Uncharacterized protein C9orf40 homolog (Q8VCE4), Mus musculus

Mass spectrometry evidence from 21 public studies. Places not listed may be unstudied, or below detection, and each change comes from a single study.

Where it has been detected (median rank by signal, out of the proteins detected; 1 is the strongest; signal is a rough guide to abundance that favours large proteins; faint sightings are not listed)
round spermatids; #2000 of 6100 (2 studies, 590 to 3500)
spermatogonia; #3600 of 7300 (1 study)
retina; #3500 of 5800 (3 studies, 3000 to 3500)
embryonic stem cells; #3900 of 6800 (4 studies, 2700 to 5600)
spermatocytes; #4100 of 7000 (1 study)
NIH-3T3 cells; #4000 of 6200 (2 studies, 3300 to 4700)
Hepa 1-6 cells; #5000 of 7800 (1 study)
podocytes; #5000 of 7400 (1 study)
testis; #5600 of 8600 (1 study)

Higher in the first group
primary B cells from mouse lymph nodes | activated vs naive | 5x (n=3)
immortalized mouse embryonic fibroblasts | Clpp knockout plus Lonp1 knockdown vs control | quantified only in CLPP KO + LONP1 KD (n=3)
immortalized mouse embryonic fibroblasts | Lonp1 siRNA knockdown vs non-targeting siRNA, both in Clpp knockout cells | quantified only in CLPP KO + LONP1 KD (n=3)
mouse MBEC4 brain microvascular endothelial cells | low arginine vs normal arginine medium, both with DMSO | 1.6x (n=3)
mouse MBEC4 brain microvascular endothelial cells | low arginine vs normal arginine medium, both with GCN2iB | 1.6x (n=3)
sorted male germ cells from mouse testis | zygotene vs leptotene spermatocytes | 1.5x (n=3)

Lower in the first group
membrane fraction of bone marrow cells from INR leukemic mice cultured ex vivo | methyl beta-cyclodextrin (24 h) vs vehicle | 2.2x (n=3)
cytoplasmic fraction of bone marrow cells from INR leukemic mice co-cultured with bone marrow endothelial cells | Compound 27 Elovl1 inhibitor (5 days) vs vehicle | 1.8x (n=3)
mouse EPP2 pancreatic cancer cells with doxycycline-induced Cas9 | 50 nM rapamycin (40 h) vs DMSO in Ctu1 knockout cells | 1.7x (n=5)
mouse EPP2 pancreatic cancer cells with doxycycline-induced Cas9 | 50 nM rapamycin (40 h) vs DMSO in Elp3 knockout cells | 1.9x (n=5)
spleen of C57BL/6J mice | 4 weeks vs 1 week of age | 2.2x (n=10)
spleen of C57BL/6J mice | 8 weeks vs 4 weeks of age | 1.5x (n=10)
testis of 11-month-old male mice | human aromatase overexpression (AROM+) vs wild type | 2.8x (n=3)

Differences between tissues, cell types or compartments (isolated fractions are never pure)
mouse neural stem cells | nucleus vs cytosol | 1.9x lower (n=4)